40S ribosomal protein S18, putative (Tc00.1047053506679.100) in Trypanosoma cruzi

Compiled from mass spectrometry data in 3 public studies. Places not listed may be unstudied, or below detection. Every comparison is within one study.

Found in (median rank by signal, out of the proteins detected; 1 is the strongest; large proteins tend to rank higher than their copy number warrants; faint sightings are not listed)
  amastigotes  rank 55 of 4700 (1 study)
  trypomastigotes  rank 83 of 3400 (1 study)
  epimastigotes  rank 200 of 7500 (1 study)
  cultured cells  rank 140 of 1900 (1 study)
  cultured cells  rank 160 of 2600 (2 studies, 61 to 260)
  cultured cells (Trypanosoma cruzi with Rattus norvegicus)  rank 750 of 3100 (1 study)

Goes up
  Trypanosoma cruzi Sylvio X10 cell culture-derived trypomastigotes from infected H9-C2 cardiomyocyte cultures vs Trypanosoma cruzi Sylvio X10 epimastigotes from axenic culture | cell-derived trypomastigotes vs epimastigotes | 1.4-fold (n=4)

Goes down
  Trypanosoma cruzi Sylvio X10 metacyclic trypomastigotes purified from culture vs Trypanosoma cruzi Sylvio X10 epimastigotes from axenic culture | metacyclic trypomastigotes vs epimastigotes | 3.1-fold (n=4)
  Trypanosoma cruzi Sylvio X10 amastigotes purified from infected H9-C2 cardiomyocyte cultures vs Trypanosoma cruzi Sylvio X10 epimastigotes from axenic culture | amastigotes vs epimastigotes | 2.5-fold (n=4)